# Sus scrofa XP_020934812.1 (calnexin isoform X1)

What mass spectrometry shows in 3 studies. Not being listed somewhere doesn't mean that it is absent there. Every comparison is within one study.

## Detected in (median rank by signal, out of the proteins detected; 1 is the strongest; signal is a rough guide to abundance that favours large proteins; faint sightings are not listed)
  muscle satellite cells: no. 480 of 2700 (1 study)
  heart: no. 360 of 1300 (2 studies, 310 to 410)
  skeletal muscle (upper arm): no. 510 of 1600 (1 study)
  skeletal muscle (thigh): no. 530 of 1700 (1 study)
  skeletal muscle: no. 710 of 1800 (2 studies, 670 to 750)